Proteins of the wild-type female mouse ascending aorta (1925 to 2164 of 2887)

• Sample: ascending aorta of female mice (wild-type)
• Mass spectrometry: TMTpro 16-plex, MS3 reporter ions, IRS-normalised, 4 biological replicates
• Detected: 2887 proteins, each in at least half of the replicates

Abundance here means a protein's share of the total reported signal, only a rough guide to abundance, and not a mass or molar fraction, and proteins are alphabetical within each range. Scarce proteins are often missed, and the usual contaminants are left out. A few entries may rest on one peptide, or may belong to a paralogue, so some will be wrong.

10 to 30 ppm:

| Symbol | Protein id | Protein |
| --- | --- | --- |
| Abcf2 | Q99LE6 | ATP-binding cassette sub-family F member 2 |
| Abhd11 | Q8K4F5 | sn-1-specific diacylglycerol lipase ABHD11 |
| Acot13 | Q9CQR4 | Acyl-coenzyme A thioesterase 13 |
| Acot2 | Q9QYR9 | Acyl-coenzyme A thioesterase 2, mitochondrial |
| Actl6a | Q9Z2N8 | Actin-like protein 6A |
| Actr1b | Q8R5C5 | Beta-centractin |
| Adam17 | Q9Z0F8 | Disintegrin and metalloproteinase domain-containing protein 17 |
| Adpgk | Q8VDL4 | ADP-dependent glucokinase |
| Adsl | P54822 | Adenylosuccinate lyase |
| Ahsa1 | Q8BK64 | Activator of 90 kDa heat shock protein ATPase homolog 1 |
| Alyref | O08583 | THO complex subunit 4 |
| Ank2 | Q8C8R3 | Ankyrin-2 |
| Antxr1 | Q9CZ52 | Anthrax toxin receptor 1 |
| Arf2 | Q8BSL7 | ADP-ribosylation factor 2 |
| Arglu1 | Q3UL36 | Arginine and glutamate-rich protein 1 |
| Arhgef10l | A2AWP8 | Rho guanine nucleotide exchange factor 10-like protein |
| Arhgef25 | Q9CWR0 | Rho guanine nucleotide exchange factor 25 |
| Arid1a | A2BH40 | AT-rich interactive domain-containing protein 1A |
| Arl8a | Q8VEH3 | ADP-ribosylation factor-like protein 8A |
| Arl8b | Q9CQW2 | ADP-ribosylation factor-like protein 8B |
| Asap2 | Q7SIG6 | Arf-GAP with SH3 domain, ANK repeat and PH domain-containing protein 2 |
| Atp13a1 | Q9EPE9 | Endoplasmic reticulum transmembrane helix translocase |
| Atp2b1 | G5E829 | Plasma membrane calcium-transporting ATPase 1 |
| Atp6v1d | P57746 | V-type proton ATPase subunit D |
| Baz1b | Q9Z277 | Tyrosine-protein kinase BAZ1B |
| Bclaf1 | Q8K019 | Bcl-2-associated transcription factor 1 |
| Bicd2 | Q921C5 | Protein bicaudal D homolog 2 |
| Bub3 | Q9WVA3 | Mitotic checkpoint protein BUB3 |
| C1qb | P14106 | Complement C1q subcomponent subunit B |
| Camk1 | Q91YS8 | Calcium/calmodulin-dependent protein kinase type 1 |
| Ccdc141 | E9Q8Q6 | Coiled-coil domain-containing protein 141 |
| Ccdc22 | Q9JIG7 | Coiled-coil domain-containing protein 22 |
| Ccdc80 | Q8R2G6 | Coiled-coil domain-containing protein 80 |
| Cdc42bpa | Q3UU96 | Serine/threonine-protein kinase MRCK alpha |
| Cdipt | Q8VDP6 | CDP-diacylglycerol--inositol 3-phosphatidyltransferase |
| Cfb | P04186 | Complement factor B |
| Cfhr4 | E9Q8B5 | Complement factor H-related 4 |
| Chmp1a | Q921W0 | Charged multivesicular body protein 1a |
| Chp1 | P61022 | Calcineurin B homologous protein 1 |
| Clasp2 | Q8BRT1 | CLIP-associating protein 2 |
| Clcn4 | Q61418 | H(+)/Cl(-) exchange transporter 4 |
| Clpx | Q9JHS4 | ATP-dependent clpX-like chaperone, mitochondrial |
| Cnbp | P53996 | CCHC-type zinc finger nucleic acid binding protein |
| Cnpy2 | Q9QXT0 | Protein canopy homolog 2 |
| Col4a4 | Q9QZR9 | Collagen alpha-4(IV) chain |
| Col7a1 | Q63870 | Collagen alpha-1(VII) chain |
| Cops8 | Q8VBV7 | COP9 signalosome complex subunit 8 |
| Coq3 | Q8BMS4 | Ubiquinone biosynthesis O-methyltransferase, mitochondrial |
| Coq8a | Q60936 | Atypical kinase COQ8A, mitochondrial |
| Cox7a2l | Q61387 | Cytochrome c oxidase subunit 7A2-like, mitochondrial |
| Cpne2 | P59108 | Copine-2 |
| Cpt1b | Q924X2 | Carnitine O-palmitoyltransferase 1, muscle isoform |
| Cstf3 | Q99LI7 | Cleavage stimulation factor subunit 3 |
| Ctsa | P16675 | Lysosomal protective protein |
| Ctsh | P49935 | Pro-cathepsin H |
| Cul4a | Q3TCH7 | Cullin-4A |
| Cux1 | P53564 | Homeobox protein cut-like 1 |
| Cyth3 | O08967 | Cytohesin-3 |
| Dad1 | P61804 | Dolichyl-diphosphooligosaccharide--protein glycosyltransferase subunit DAD1 |
| Dazap1 | Q9JII5 | DAZ-associated protein 1 |
| Dbn1 | Q9QXS6 | Drebrin |
| Dcakd | Q8BHC4 | Dephospho-CoA kinase domain-containing protein |
| Ddx21 | Q9JIK5 | Nucleolar RNA helicase 2 |
| Dennd4c | A6H8H2 | DENN domain-containing protein 4C |
| Diaph1 | O08808 | Protein diaphanous homolog 1 |
| Dlg1 | Q811D0 | Disks large homolog 1 |
| Dnajb5 | O89114 | DnaJ homolog subfamily B member 5 |
| Dnajc1 | Q61712 | DnaJ homolog subfamily C member 1 |
| Dnajc8 | Q6NZB0 | DnaJ homolog subfamily C member 8 |
| Dynll2 | Q9D0M5 | Dynein light chain 2, cytoplasmic |
| Echdc2 | Q3TLP5 | Enoyl-CoA hydratase domain-containing protein 2, mitochondrial |
| Eif2s2 | Q99L45 | Eukaryotic translation initiation factor 2 subunit 2 |
| Eif4e | P63073 | Eukaryotic translation initiation factor 4E |
| Elp1 | Q7TT37 | Elongator complex protein 1 |
| Emc3 | Q99KI3 | ER membrane protein complex subunit 3 |
| Emc4 | Q9CZX9 | ER membrane protein complex subunit 4 |
| Eppk1 | Q8R0W0 | Epiplakin |
| Fabp3 | P11404 | Fatty acid-binding protein, heart |
| Faf2 | Q3TDN2 | FAS-associated factor 2 |
| Fah | P35505 | Fumarylacetoacetase |
| Fahd2a | Q3TC72 | Oxaloacetate tautomerase Fahd2a, mitochondrial |
| Fam20b | Q8VCS3 | Glycosaminoglycan xylosylkinase |
| Fcgrt | Q61559 | IgG receptor FcRn large subunit p51 |
| Fibin | Q9CQS3 | Fin bud initiation factor homolog |
| Fkbp11 | Q9D1M7 | Peptidyl-prolyl cis-trans isomerase FKBP11 |
| Fkbp3 | Q62446 | Peptidyl-prolyl cis-trans isomerase FKBP3 |
| Fkbp5 | Q64378 | Peptidyl-prolyl cis-trans isomerase FKBP5 |
| Folr2 | Q05685 | Folate receptor beta |
| Fsip2 | A2ARZ3 | Fibrous sheath-interacting protein 2 |
| G3bp1 | P97855 | Ras GTPase-activating protein-binding protein 1 |
| Gfm1 | Q8K0D5 | Elongation factor G, mitochondrial |
| Ghitm | Q91VC9 | Growth hormone-inducible transmembrane protein |
| Gja1 | P23242 | Gap junction alpha-1 protein |
| Glrx | Q9QUH0 | Glutaredoxin-1 |
| Gm15013 | V9GWY0 | 40S ribosomal protein S4 |
| Gmds | Q8K0C9 | GDP-mannose 4,6 dehydratase |
| Golim4 | Q8BXA1 | Golgi integral membrane protein 4 |
| Got1 | P05201 | Aspartate aminotransferase, cytoplasmic |
| Gsk3a | Q2NL51 | Glycogen synthase kinase-3 alpha |
| Gss | P51855 | Glutathione synthetase |
| H2-L | P01897 | H-2 class I histocompatibility antigen, L-D alpha chain |
| H2ax | P27661 | Histone H2AX |
| Hagh | Q99KB8 | Hydroxyacylglutathione hydrolase, mitochondrial |
| Hexb | P20060 | Beta-hexosaminidase subunit beta |
| Hmgn2 | P09602 | Non-histone chromosomal protein HMG-17 |
| Hnrnpdl | Q9Z130 | Heterogeneous nuclear ribonucleoprotein D-like |
| Icam2 | P35330 | Intercellular adhesion molecule 2 |
| Ik | Q9Z1M8 | Protein Red |
| Insr | P15208 | Insulin receptor |
| Itih5 | Q8BJD1 | Inter-alpha-trypsin inhibitor heavy chain H5 |
| Itsn2 | Q9Z0R6 | Intersectin-2 |
| Kdelr3 | Q8R1L4 | ER lumen protein-retaining receptor 3 |
| Khdrbs3 | Q9R226 | KH domain-containing, RNA-binding, signal transduction-associated protein 3 |
| Kif1c | O35071 | Kinesin-like protein KIF1C |
| Kpna3 | O35344 | Importin subunit alpha-4 |
| Kpna4 | O35343 | Importin subunit alpha-3 |
| Lamb1 | P02469 | Laminin subunit beta-1 |
| Lemd3 | Q9WU40 | Inner nuclear membrane protein Man1 |
| Limd1 | Q9QXD8 | LIM domain-containing protein 1 |
| Lin7c | O88952 | Protein lin-7 homolog C |
| Lnpk | Q7TQ95 | Endoplasmic reticulum junction formation protein lunapark |
| Luc7l3 | Q5SUF2 | Luc7-like protein 3 |
| Mamdc2 | Q8CG85 | MAM domain-containing protein 2 |
| Map3k5 | O35099 | Mitogen-activated protein kinase kinase kinase 5 |
| Map7d1 | A2AJI0 | MAP7 domain-containing protein 1 |
| Mapk14 | P47811 | Mitogen-activated protein kinase 14 |
| Mapk3 | Q63844 | Mitogen-activated protein kinase 3 |
| Mapre2 | Q8R001 | Microtubule-associated protein RP/EB family member 2 |
| Mat2a | Q3THS6 | S-adenosylmethionine synthase isoform type-2 |
| Mgat1 | P27808 | Alpha-1,3-mannosyl-glycoprotein 2-beta-N-acetylglucosaminyltransferase |
| Mgp | P19788 | Matrix Gla protein |
| Mpz | P27573 | Myelin protein P0 |
| Msrb3 | Q8BU85 | Methionine-R-sulfoxide reductase B3, mitochondrial |
| Mxra8 | Q9DBV4 | Matrix remodeling-associated protein 8 |
| Mydgf | Q9CPT4 | Myeloid-derived growth factor |
| Myh6 | Q02566 | Myosin-6 |
| Myo15a | Q9QZZ4 | Unconventional myosin-XV |
| Myo6 | Q64331 | Unconventional myosin-VI |
| Ncln | Q8VCM8 | BOS complex subunit NCLN |
| Ndufb11 | O09111 | NADH dehydrogenase [ubiquinone] 1 beta subcomplex subunit 11, mitochondrial |
| Ndufb3 | Q9CQZ6 | NADH dehydrogenase [ubiquinone] 1 beta subcomplex subunit 3 |
| Nipsnap1 | O55125 | Protein NipSnap homolog 1 |
| Nit2 | Q9JHW2 | Omega-amidase NIT2 |
| Npepl1 | Q6NSR8 | Probable aminopeptidase NPEPL1 |
| Nploc4 | P60670 | Nuclear protein localization protein 4 homolog |
| Nt5e | Q61503 | 5'-nucleotidase |
| Nudt16l1 | Q8VHN8 | Tudor-interacting repair regulator protein |
| Nup155 | Q99P88 | Nuclear pore complex protein Nup155 |
| Nup160 | Q9Z0W3 | Nuclear pore complex protein Nup160 |
| Opa3 | Q505D7 | Optic atrophy 3 protein homolog |
| Oxsr1 | Q6P9R2 | Serine/threonine-protein kinase OSR1 |
| Pabpn1 | Q8CCS6 | Polyadenylate-binding protein 2 |
| Pdxk | Q8K183 | Pyridoxal kinase |
| Pgm3 | Q9CYR6 | Phosphoacetylglucosamine mutase |
| Phkb | Q7TSH2 | Phosphorylase b kinase regulatory subunit beta |
| Pin1 | Q9QUR7 | Peptidyl-prolyl cis-trans isomerase NIMA-interacting 1 |
| Pkn1 | P70268 | Serine/threonine-protein kinase N1 |
| Plod3 | Q9R0E1 | Multifunctional procollagen lysine hydroxylase and glycosyltransferase LH3 |
| Pmpca | Q9DC61 | Mitochondrial-processing peptidase subunit alpha |
| Poglut1 | Q8BYB9 | Protein O-glucosyltransferase 1 |
| Polr2b | Q8CFI7 | DNA-directed RNA polymerase II subunit RPB2 |
| Pon1 | P52430 | Serum paraoxonase/arylesterase 1 |
| Ppa2 | Q91VM9 | Inorganic pyrophosphatase 2, mitochondrial |
| Ppif | Q99KR7 | Peptidyl-prolyl cis-trans isomerase F, mitochondrial |
| Ppme1 | Q8BVQ5 | Protein phosphatase methylesterase 1 |
| Ppp1r7 | Q3UM45 | Protein phosphatase 1 regulatory subunit 7 |
| Ppp2r5c | Q60996 | Serine/threonine-protein phosphatase 2A 56 kDa regulatory subunit gamma isoform |
| Ppp2r5e | Q61151 | Serine/threonine-protein phosphatase 2A 56 kDa regulatory subunit epsilon isoform |
| Ppp6c | Q9CQR6 | Serine/threonine-protein phosphatase 6 catalytic subunit |
| Prkab2 | Q6PAM0 | 5'-AMP-activated protein kinase subunit beta-2 |
| Prkaca | P05132 | cAMP-dependent protein kinase catalytic subunit alpha |
| Prkacb | P68181 | cAMP-dependent protein kinase catalytic subunit beta |
| Pros1 | Q08761 | Vitamin K-dependent protein S |
| Prpf31 | Q8CCF0 | U4/U6 small nuclear ribonucleoprotein Prp31 |
| Prpf6 | Q91YR7 | Pre-mRNA-processing factor 6 |
| Ptpn23 | Q6PB44 | Tyrosine-protein phosphatase non-receptor type 23 |
| Pygl | Q9ET01 | Glycogen phosphorylase, liver form |
| Ralgapb | Q8BQZ4 | Ral GTPase-activating protein subunit beta |
| Rbfox2 | Q8BP71 | RNA binding protein fox-1 homolog 2 |
| Rbm17 | Q8JZX4 | Splicing factor 45 |
| Rhoq | Q8R527 | Rho-related GTP-binding protein RhoQ |
| Rictor | Q6QI06 | Rapamycin-insensitive companion of mTOR |
| Rpl37 | Q9D823 | Large ribosomal subunit protein eL37 |
| Rps6ka3 | P18654 | Ribosomal protein S6 kinase alpha-3 |
| Rps6ka4 | Q9Z2B9 | Ribosomal protein S6 kinase alpha-4 |
| Sap18 | O55128 | Histone deacetylase complex subunit SAP18 |
| Sar1b | Q9CQC9 | Small COPII coat GTPase SAR1B |
| Scamp1 | Q8K021 | Secretory carrier-associated membrane protein 1 |
| Scamp3 | O35609 | Secretory carrier-associated membrane protein 3 |
| Sdcbp | O08992 | Syntenin-1 |
| Sema3c | Q62181 | Semaphorin-3C |
| Septin11 | Q8C1B7 | Septin-11 |
| Serpinb8 | O08800 | Serpin B8 |
| Setd7 | Q8VHL1 | Histone-lysine N-methyltransferase SETD7 |
| Sfrp1 | Q8C4U3 | Secreted frizzled-related protein 1 |
| Sh3bgrl | Q9JJU8 | Adapter Sh3bgrl |
| Sh3bp4 | Q921I6 | SH3 domain-binding protein 4 |
| Shprh | Q7TPQ3 | E3 ubiquitin-protein ligase SHPRH |
| Slc25a10 | Q9QZD8 | Mitochondrial dicarboxylate carrier |
| Slc9a1 | Q61165 | Sodium/hydrogen exchanger 1 |
| Smpd2 | O70572 | Sphingomyelin phosphodiesterase 2 |
| Smu1 | Q3UKJ7 | WD40 repeat-containing protein SMU1 |
| Snrnp40 | Q6PE01 | U5 small nuclear ribonucleoprotein 40 kDa protein |
| Snrpg | P62309 | Small nuclear ribonucleoprotein G |
| Snx2 | Q9CWK8 | Sorting nexin-2 |
| Sort1 | Q6PHU5 | Sortilin |
| Src | P05480 | Proto-oncogene tyrosine-protein kinase Src |
| Srp54 | P14576 | Signal recognition particle subunit SRP54 |
| Srp68 | Q8BMA6 | Signal recognition particle subunit SRP68 |
| Tacc1 | Q6Y685 | Transforming acidic coiled-coil-containing protein 1 |
| Taok3 | Q8BYC6 | Serine/threonine-protein kinase TAO3 |
| Tcea1 | P10711 | Transcription elongation factor A protein 1 |
| Tfrc | Q62351 | Transferrin receptor protein 1 |
| Tgfb2 | P27090 | Transforming growth factor beta-2 proprotein |
| Thbs3 | Q05895 | Thrombospondin-3 |
| Thoc3 | Q8VE80 | THO complex subunit 3 |
| Thop1 | Q8C1A5 | Thimet oligopeptidase |
| Tmed3 | Q78IS1 | Transmembrane emp24 domain-containing protein 3 |
| Tmem201 | A2A8U2 | Transmembrane protein 201 |
| Tmem231 | Q3U284 | Transmembrane protein 231 |
| Tmppe | D3Z286 | Transmembrane protein with metallophosphoesterase domain |
| Tnpo2 | Q99LG2 | Transportin-2 |
| Tor1b | Q9ER41 | Torsin-1B |
| Tor3a | Q9ER38 | Torsin-3A |
| Tprg1l | Q9DBS2 | Tumor protein p63-regulated gene 1-like protein |
| Tram1 | Q91V04 | Translocating chain-associated membrane protein 1 |
| Trappc11 | B2RXC1 | Trafficking protein particle complex subunit 11 |
| Trappc3 | O55013 | Trafficking protein particle complex subunit 3 |
| Trim3 | Q9R1R2 | Tripartite motif-containing protein 3 |
| Trip6 | Q9Z1Y4 | Thyroid receptor-interacting protein 6 |
| Ttc38 | A3KMP2 | Tetratricopeptide repeat protein 38 |
| Tubal3 | Q3UX10 | Tubulin alpha chain-like 3 |
| Txnl1 | Q8CDN6 | Thioredoxin-like protein 1 |
| Ubap2l | Q80X50 | Ubiquitin-associated protein 2-like |
| Ube2i | P63280 | SUMO-conjugating enzyme UBC9 |
| Uqcc1 | Q9CWU6 | Ubiquinol-cytochrome c reductase complex assembly factor 1 |
| Wdr18 | Q4VBE8 | WD repeat-containing protein 18 |
| Xrn2 | Q9DBR1 | 5'-3' exoribonuclease 2 |
| Yap1 | P46938 | Transcriptional coactivator YAP1 |
| Yme1l1 | O88967 | ATP-dependent zinc metalloprotease YME1L1 |